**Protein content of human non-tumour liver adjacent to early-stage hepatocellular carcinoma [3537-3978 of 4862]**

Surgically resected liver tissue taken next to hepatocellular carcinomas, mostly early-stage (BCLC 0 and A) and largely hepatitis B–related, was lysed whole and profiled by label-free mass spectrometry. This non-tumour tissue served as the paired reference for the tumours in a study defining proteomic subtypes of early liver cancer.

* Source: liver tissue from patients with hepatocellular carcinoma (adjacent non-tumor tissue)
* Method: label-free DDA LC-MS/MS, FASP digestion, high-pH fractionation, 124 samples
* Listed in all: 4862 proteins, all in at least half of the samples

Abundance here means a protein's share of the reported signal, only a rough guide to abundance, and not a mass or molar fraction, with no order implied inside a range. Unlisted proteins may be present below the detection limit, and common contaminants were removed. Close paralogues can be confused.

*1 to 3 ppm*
AAK1; ABHD2; ABHD3; ABLIM1; ACP6; ADA; ADA2; AGPAT5; AIFM2; AKAP9; AKTIP; ALG13; ALOX5; ANKMY2; ANO10; APOL1; AQP1; ARHGAP25; ARHGAP45; ARHGEF18; ARIH2; ARMH3; ARSB.
ARVCF; ASB9; ATAD3B; ATG5; ATP6V1F; ATXN2; BABAM2; BET1; BIRC6; BMP2K; BNIP1; BOLA2; BPNT2; BRI3BP; BST1; BTAF1; BUD31; C11orf68; C19orf12; C1RL; CAMK1D; CASP7; CCDC124.
CCDC25; CCDC80; CCNY; CD276; CD99L2; CDC37L1; CDC42EP4; CDK7; CEMIP2; CES3; CFAP20; CHERP; CHPT1; CMTR1; CNRIP1; COA4; COG1; COG3; COL12A1; COL1A1; COL4A1; COL4A2; COPS7B.
CPSF1; CRLF3; CRTAP; CRYAB; CSTF1; CSTF3; CTTNBP2NL; CYB5R2; CYFIP2; CYP39A1; CYRIA; DCAF1; DCTN5; DDB2; DDX60; DENND4C; DEPTOR; DES; DHX30; DHX36; DIO1; DLGAP4; DMAC1.
DNAJC1; DNASE2; DOCK7; DOCK8; DPY19L1; ECM1; EFR3A; EGLN1; EIF2D; ELMO2; EMC3; ENDOG; ENTPD1; EPM2A; EPPK1; EPS8; ERBIN; ERMP1; EVA1A; EXOSC3; EXOSC7; F11; F5.
FABP4; FAF1; FAM107B; FAM210B; FAM234A; FAM91A1; FARS2; FASTKD2; FBLN2; FCN3; FMNL1; FNDC3B; FNTB; FOLH1; FPGT; FRK; GBA1; GBP4; GFM2; GIGYF2; GIMAP5; GIMAP7; GOLM2.
GOLT1A; GOPC; GRAMD4; GRWD1; GUK1; GYPA; H1-2; H1-5; H2AZ2/H2AZ1; HARS2; HAX1; HBZ; HCK; HDAC2; HEPACAM; HIKESHI; HLA-DQB1; HLA-F; HMGA1; HNF4A; HSCB; HSPA13; HYPK.
IGFALS; IGFBP7; IGHV3-48; IGHV4-34; IGLV1-40; IGLV1-47; IKBIP; INPP5D; IRF2BP2; ITGA6; ITSN2; JAK1; KDELR1; KIF1B; KPNA6; LAGE3; LARP7; LCAT; LEMD2; LILRB5; LPCAT2; LPXN; LRATD2.
LRRC57; LRRFIP2; LRSAM1; LSM1; LSM6; LTN1; LYRM4; MAGI1; MAP3K20; MAPRE3; MARCHF5; MCM3; MEAK7; METTL3; MFN1; MINDY1; MINPP1; MMGT1; MMP9; MOCS2; MRPL1; MRPL13; MRPL19.
MRPL2; MRPL20; MRPL3; MRPL39; MRPL41; MRPL45; MRPS11; MRPS21; MRPS30; MRPS5; MSH2; MSRB2; MTIF2; MTPAP; MTSS1; MXRA7; MYO7A; MYOF; NCF1B; NCKIPSD; NCOR1; NDRG3; NEK7.
NELFB; NEMF; NES; NFXL1; NHLRC3; NISCH; NOS3; NR3C1; NRBP1; NSUN6; NT5C3A; NUDCD3; NUDT4; NUP85; NUP88; OBSCN; OGT; OIT3; OMA1; OTULIN; OXA1L; OXLD1; PACS1.
PAK1; PALS1; PAM16; PAPOLA; PAPSS1; PARP10; PARP4; PCBP3; PDCL3; PDE2A; PDE4DIP; PDLIM7; PDSS2; PELO; PEX6; PFN2; PI4K2A; PIN4; PIP4K2B; PIP4P1; PKN2; PLBD1; PLBD2.
PLEKHA7; PLIN1; PLIN5; POLDIP3; POLR2E; POLR2H; POSTN; PPFIA1; PPME1; PPP1R11; PPP1R14B; PPP1R18; PPP1R2; PPP3R1; PPP4R2; PRG4; PRKAR2B; PRKCD; PRKRA; PSME4; PSMG2; PTPRK; PWP1.
QRSL1; RAB22A; RABEPK; RABGAP1; RABGEF1; RAE1; RALGAPA2; RARRES2; RBM10; RBM15; RBM17; RCC1L; RCN3; RCSD1; RDH5; RELCH; REPS2; RETREG2; REXO2; RNF126; RNPS1; RP2; RTKN.
RTP3; RWDD1; S100P; SARAF; SART1; SCAMP4; SCPEP1; SCRN1; SELENOT; SERPINA5; SF3B4; SFXN4; SH2D4A; SIN3A; SIRPA; SLC12A7; SLC20A2; SLC25A16; SLC25A24; SLC27A1; SLC27A4; SLC29A1; SLC44A1.
SLC46A3; SLC6A1; SMARCA4; SMIM20; SMPDL3A; SNAPIN; SNF8; SNRPC; SNRPF; SNX18; SPNS1; SRC; SRSF10; SRSF9; STING1; STK3; STK38; STK4; STX17; SUPT16H; SUPT6H; SURF1; SYK.
SYMPK; SYNPO; TANGO2; TAPBPL; TBC1D13; TBC1D20; TBC1D4; TBCE; TDO2; THEMIS2; THUMPD3; THYN1; TIGAR; TIMM8B; TM7SF2; TMBIM1; TMEM175; TMEM230; TMOD1; TMTC3; TNFAIP8; TOP1; TOR1B.
TPRKB; TRAPPC3; TRAPPC8; TRIM56; TRIP11; TTC7B; TUBB3; TUT7; TXNDC11; UACA; UBE2G1; UBE2H; UBLCP1; UBQLN2; UBR1; UBR2; UBXN7; UNG; URM1; USP19; USP39; VAMP2; VAMP7.
VASN; VAV1; VCAM1; VMP1; VPS16; VPS18; VPS33A; VPS51; VSIG4; WASH3P/WASH2P/WASHC1; WBP2; WDFY4; WDR13; WDR26; WDR37; WDR5; WIPI2; XPO4; YIPF3; YIPF5; YLPM1; YME1L1; ZCCHC8.
ZFPL1; ZFYVE16; ZFYVE19; ZNF326; ZPR1.